ZEAMMB73_Zm00001d014957 (Translationally-controlled tumor protein-like protein) in Zea mays

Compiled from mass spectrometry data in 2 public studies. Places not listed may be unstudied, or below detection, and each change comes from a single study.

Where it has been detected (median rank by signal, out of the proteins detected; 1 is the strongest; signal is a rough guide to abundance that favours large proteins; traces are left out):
- embryo — #1000 of 1700 (1 study)

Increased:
- leaves of drought-sensitive popcorn inbred line L61 (Zea mays var. everta); water stress vs well-watered: quantified only in sensitive stressed (n=3)
- leaves of drought-tolerant popcorn inbred line L71 (Zea mays var. everta); water stress vs well-watered: quantified only in tolerant stressed (n=3)